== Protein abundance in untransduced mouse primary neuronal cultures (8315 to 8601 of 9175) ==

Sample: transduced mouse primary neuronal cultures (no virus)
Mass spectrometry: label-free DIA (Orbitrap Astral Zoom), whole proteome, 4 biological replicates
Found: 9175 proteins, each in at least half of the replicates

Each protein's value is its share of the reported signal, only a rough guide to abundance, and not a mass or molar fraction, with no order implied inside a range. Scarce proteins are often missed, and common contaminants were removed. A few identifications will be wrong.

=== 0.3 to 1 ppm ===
symbol	description
Aga	N(4)-(beta-N-acetylglucosaminyl)-L-asparaginase
Ankrd10	Ankyrin repeat domain-containing protein 10
Ankrd54	Ankyrin repeat domain-containing protein 54
Arap2	Arf-GAP with Rho-GAP domain, ANK repeat and PH domain-containing protein 2
Arhgap18	Rho GTPase-activating protein 18
Atp23	Mitochondrial inner membrane protease ATP23 homolog
Aven	Cell death regulator Aven
Banp	Protein BANP
Bcl10	B-cell lymphoma/leukemia 10
Bid	BH3-interacting domain death agonist
Bmpr1a	Bone morphogenetic protein receptor type-1A
Brk1	Protein BRICK1
Cacna1i	
Camta2	Calmodulin-binding transcription activator 2
Cdkl2	Cyclin-dependent kinase-like 2
Cep104	Centrosomal protein of 104 kDa
Chrm2	Muscarinic acetylcholine receptor M2
Cobl	Protein cordon-bleu
Col4a1	Collagen alpha-1(IV) chain
Cript	Cysteine-rich PDZ-binding protein
Crls1	Cardiolipin synthase (CMP-forming)
Cwf19l2	CWF19-like protein 2
Dcxr	L-xylulose reductase
Ddn	Dendrin
Def6	Differentially expressed in FDCP 6
Dennd2a	DENN domain-containing protein 2A
Derl2	Derlin-2
Dlc1	Rho GTPase-activating protein 7
Dnajb9	DnaJ homolog subfamily B member 9
Dync2i1	Cytoplasmic dynein 2 intermediate chain 1
Ednrb	Endothelin receptor type B
Entrep2	Protein ENTREP2
Fam89b	Leucine repeat adapter protein 25
Filip1	Filamin-A-interacting protein 1
Foxj2	Forkhead box protein J2
Foxo6	Forkhead box protein O6
Frmd3	FERM domain-containing protein 3
Gtf2ird1	General transcription factor II-I repeat domain-containing protein 1
Haus3	HAUS augmin-like complex subunit 3
Hmgxb4	
Hs6st3	Heparan-sulfate 6-O-sulfotransferase 3
Igsf11	Immunoglobulin superfamily member 11
Inppl1	Phosphatidylinositol 3,4,5-trisphosphate 5-phosphatase 2
Ipcef1	Interactor protein for cytohesin exchange factors 1
Kcnc3	Voltage-gated potassium channel KCNC3
Kcnk2	Potassium channel subfamily K member 2
Klhl36	Kelch-like protein 36
Knop1	Lysine-rich nucleolar protein 1
Lrp3	
Ltv1	Protein LTV1 homolog
Med13	Mediator of RNA polymerase II transcription subunit 13
Med28	Mediator of RNA polymerase II transcription subunit 28
Mettl18	Histidine protein methyltransferase 1 homolog
Mgat3	Beta-1,4-mannosyl-glycoprotein 4-beta-N-acetylglucosaminyltransferase
Mmtag2	Multiple myeloma tumor-associated protein 2 homolog
Msantd4	Myb/SANT-like DNA-binding domain-containing protein 4
Mtrfr	Mitochondrial translation release factor in rescue
Nanos1	Nanos homolog 1
Nap1l2	Nucleosome assembly protein 1-like 2
Ncapg2	Condensin-2 complex subunit G2
Nfkb2	Nuclear factor NF-kappa-B p100 subunit
Nhej1	Non-homologous end-joining factor 1
Nsmaf	Protein FAN
Ntaq1	Protein N-terminal glutamine amidohydrolase
Nthl1	Endonuclease III-like protein 1
Nuf2	Kinetochore protein Nuf2
Pcdhb2	
Pcnt	Pericentrin
Pde7b	3',5'-cyclic-AMP phosphodiesterase 7B
Pdgfa	Platelet-derived growth factor subunit A
Pigh	Phosphatidylinositol N-acetylglucosaminyltransferase subunit H
Pipox	Peroxisomal sarcosine oxidase
Rbm11	Splicing regulator RBM11
Rel	Proto-oncogene c-Rel
Rif1	Telomere-associated protein RIF1
Rnaseh1	Ribonuclease H1
Rpf1	Ribosome production factor 1
Rpp25	Ribonuclease P protein subunit p25
Rps6kl1	Ribosomal protein S6 kinase-like 1
Rpusd2	Pseudouridylate synthase RPUSD2
Scn1a	Sodium channel protein type 1 subunit alpha
Sema3f	Semaphorin-3F
Senp5	Sentrin-specific protease 5
Sesn1	Sestrin-1
Sgcd	Delta-sarcoglycan
Sh3bp1	SH3 domain-binding protein 1
Slc25a38	Mitochondrial glycine transporter
Slc26a6	Solute carrier family 26 member 6
Smim10l2a	
Sntg1	Gamma-1-syntrophin
Spart	Spartin
Ssna1	Microtubule nucleation factor SSNA1
Tafazzin	Tafazzin
Tbkbp1	TANK-binding kinase 1-binding protein 1
Tmem67	Meckelin
Togaram1	TOG array regulator of axonemal microtubules protein 1
Tox4	TOX high mobility group box family member 4
Trak2	
Trim59	Tripartite motif-containing protein 59
Tuba8	Tubulin alpha-8 chain
Tubgcp6	Gamma-tubulin complex component 6
Ugt1a6	UDP-glucuronosyltransferase 1A6
Uroc1	Urocanate hydratase
Vash2	Tubulinyl-Tyr carboxypeptidase 2
Vcam1	Vascular cell adhesion protein 1
Wdr90	WD repeat-containing protein 90
Xiap	E3 ubiquitin-protein ligase XIAP
Zfp180	
Zfp825	
Zfyve28	Lateral signaling target protein 2 homolog
Zkscan3	Zinc finger protein with KRAB and SCAN domains 3
Zkscan4	
Zmat3	Zinc finger matrin-type protein 3
Znf106	Zinc finger protein 106
Znf277	Zinc finger protein 277
Znf8	Zinc finger protein 8
Znf821	Zinc finger protein 821

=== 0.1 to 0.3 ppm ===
gene	protein_name
Abca8b	ABC-type organic anion transporter ABCA8B
Abcc4	ATP-binding cassette sub-family C member 4
Abcd4	Lysosomal cobalamin transporter ABCD4
Abhd14b	Putative protein-lysine deacylase ABHD14B
Abhd8	Protein ABHD8
Acer3	Alkaline ceramidase 3
Acss3	Acyl-CoA synthetase short-chain family member 3, mitochondrial
Adamts5	A disintegrin and metalloproteinase with thrombospondin motifs 5
Adamts8	A disintegrin and metalloproteinase with thrombospondin motifs 8
AI854703	Expressed sequence AI854703
Akap13	A-kinase anchor protein 13
Alkal2	ALK and LTK ligand 2
Ankrd11	Ankyrin repeat domain-containing protein 11
Arl4d	ADP-ribosylation factor-like protein 4D
Asah2	Neutral ceramidase
Aurkb	Aurora kinase B
B4galt4	Beta-1,4-galactosyltransferase 4
B4galt5	Beta-1,4-galactosyltransferase 5
Bcdin3d	RNA 5'-monophosphate methyltransferase
Bmper	BMP-binding endothelial regulator protein
Brinp3	BMP/retinoic acid-inducible neural-specific protein 3
Brwd3	Bromodomain and WD repeat-containing protein 3
Cabp1	Calcium-binding protein 1
Carnmt1	Carnosine N-methyltransferase
Cast	Calpastatin
Cdk18	Cyclin-dependent kinase 18
Cdk6	Cyclin-dependent kinase 6
Cdkn2d	Cyclin-dependent kinase 4 inhibitor D
Cenpi	Centromere protein I
Cerk	Ceramide kinase
Cetn3	Centrin-3
Clk2	Dual specificity protein kinase CLK2
Cntnap5c	Contactin-associated protein like 5-3
Crhr1	Corticotropin-releasing factor receptor 1
Cth	Cystathionine gamma-lyase
Dennd4c	DENN domain-containing protein 4C
Dis3l	DIS3-like exonuclease 1
Dlx6	Homeobox protein DLX-6
Dot1l	
Dvl2	Segment polarity protein dishevelled homolog DVL-2
Eapp	E2F-associated phosphoprotein
Eeig1	Early estrogen-induced gene 1 protein
Emb	Embigin
Eola1	Protein EOLA1
Esrrg	Estrogen-related receptor gamma
Fbln1	Fibulin-1
Fgd5	FYVE, RhoGEF and PH domain-containing protein 5
Fos	Protein c-Fos
Foxo3	Forkhead box protein O3
Fpgs	Folylpolyglutamate synthase, mitochondrial
Frmd8	FERM domain-containing protein 8
Fxn	Frataxin, mitochondrial
Fzd1	Frizzled-1
Galnt14	Polypeptide N-acetylgalactosaminyltransferase 14
Grid2ip	Delphilin
Gse1	Genetic suppressor element 1
Gtse1	G2 and S phase-expressed protein 1
Haus6	
Hmmr	Hyaluronan mediated motility receptor
Htr1a	5-hydroxytryptamine receptor 1A
Ifnar1	Interferon alpha/beta receptor 1
Il6st	Interleukin-6 receptor subunit beta
Immp2l	Mitochondrial inner membrane protease subunit 2
Ip6k2	Inositol hexakisphosphate kinase 2
Katnbl1	KATNB1-like protein 1
Kcnf1	Voltage-gated potassium channel regulatory subunit KCNF1
Kcnk1	Potassium channel subfamily K member 1
Kcnt2	Potassium channel subfamily T member 2
Kdm4c	Lysine-specific demethylase 4C
Klhdc9	Kelch domain-containing protein 9
Kmt2e	Inactive histone-lysine N-methyltransferase 2E
Letm2	LETM1 domain-containing protein LETM2, mitochondrial
Lum	Lumican
Mga	MAX gene-associated protein
Minar1	Major intrinsically disordered Notch2-binding receptor 1
Mmachc	Cyanocobalamin reductase / alkylcobalamin dealkylase
Mrgbp	MRG/MORF4L-binding protein
Naaa	N-acylethanolamine-hydrolyzing acid amidase
Nalcn	Sodium leak channel NALCN
Ncoa4	Nuclear receptor coactivator 4
Nfatc2ip	NFATC2-interacting protein
Nme4	Nucleoside diphosphate kinase, mitochondrial
Nop53	Ribosome biogenesis protein NOP53
Npas3	Neuronal PAS domain-containing protein 3
Nxt1	NTF2-related export protein 1
Otud7b	OTU domain-containing protein 7B
Pag1	Phosphoprotein associated with glycosphingolipid-enriched microdomains 1
Pard6g	Partitioning defective 6 homolog gamma
Pcdhb5	
Pcdhgb5	
Pcgf6	Polycomb group RING finger protein 6
Phactr2	
Phf23	PHD finger protein 23
Pla2g7	Platelet-activating factor acetylhydrolase
Pms2	Mismatch repair endonuclease PMS2
Pnma8c	
Polk	DNA polymerase kappa
Ppp1r15a	Protein phosphatase 1 regulatory subunit 15A
Ppp1r2	Protein phosphatase inhibitor 2
Prickle1	Prickle-like protein 1
ptchd1	Patched domain-containing protein 1
Pus3	tRNA pseudouridine(38/39) synthase
Pxmp2	Peroxisomal membrane protein 2
Rab29	Ras-related protein Rab-7L1
Racgap1	Rac GTPase-activating protein 1
Rasgef1b	Ras-GEF domain-containing family member 1B
Rbis	Ribosomal biogenesis factor
Rbms1	RNA-binding motif, single-stranded-interacting protein 1
Rft1	Man(5)GlcNAc(2)-PP-dolichol translocation protein RFT1
Ric3	Protein RIC-3
Rnf26	E3 ubiquitin-protein ligase RNF26
Rpusd1	RNA pseudouridylate synthase domain-containing protein 1
Rsl24d1	Probable ribosome biogenesis protein RLP24
Rtl8c	
Scgn	Secretagogin
Sde2	Splicing regulator SDE2
Shq1	Protein SHQ1 homolog
Siah1a	E3 ubiquitin-protein ligase SIAH1A
Siah2	E3 ubiquitin-protein ligase SIAH2
Ski	Ski oncogene
Slc16a14	Monocarboxylate transporter 14
Slc22a15	Solute carrier family 22 member 15
Slc35b3	Adenosine 3'-phospho 5'-phosphosulfate transporter 2
Slc35e2a	Solute carrier family 35 member E2A
Slc66a3	Solute carrier family 66 member 3
Slco1c1	Solute carrier organic anion transporter family member 1C1
Slx4	Structure-specific endonuclease subunit SLX4
Smyd4	Protein-lysine N-methyltransferase SMYD4
Sparc	SPARC
Spice1	Spindle and centriole-associated protein 1
Srd5a1	3-oxo-5-alpha-steroid 4-dehydrogenase 1
Srf	Serum response factor
Sstr1	Somatostatin receptor type 1
Suv39h2	Histone-lysine N-methyltransferase SUV39H2
Syk	Tyrosine-protein kinase SYK
Syt2	Synaptotagmin-2
Syt9	Synaptotagmin-9
Taf3	Transcription initiation factor TFIID subunit 3
Taf8	Transcription initiation factor TFIID subunit 8
Taf9b	Transcription initiation factor TFIID subunit 9B
Tet3	Methylcytosine dioxygenase TET3
Tfb2m	Dimethyladenosine transferase 2, mitochondrial
Tgfb1i1	Transforming growth factor beta-1-induced transcript 1 protein
Tmem117	Transmembrane protein 117
Tmem229a	Transmembrane protein 229A
Tprn	Taperin
Tpst2	Protein-tyrosine sulfotransferase 2
Trappc6a	Trafficking protein particle complex subunit 6A
Trim11	E3 ubiquitin-protein ligase TRIM11
Trim16	Tripartite motif-containing protein 16
Tspo	Translocator protein
Ttc14	Tetratricopeptide repeat protein 14
Tug1	Taurine up-regulated 1 protein
Txnl4b	Thioredoxin-like protein 4B
Tysnd1	Peroxisomal leader peptide-processing protease
Usp45	Ubiquitin carboxyl-terminal hydrolase 45
Vegfb	Vascular endothelial growth factor B
Wdr53	WD repeat-containing protein 53
Xylt2	Xylosyltransferase 2
Zbtb40	
Zbtb45	Zinc finger and BTB domain-containing protein 45
Zfp597	
Zfyve21	Zinc finger FYVE domain-containing protein 21
Znf250	Zinc finger protein 250
Znf593	Zinc finger protein 593
Znf639	Zinc finger protein 639
Znf654	Zinc finger protein 654
Znf827	Zinc finger protein 827
Zscan2	Zinc finger and SCAN domain-containing protein 2
Zscan26	Zinc finger and SCAN domain-containing protein 26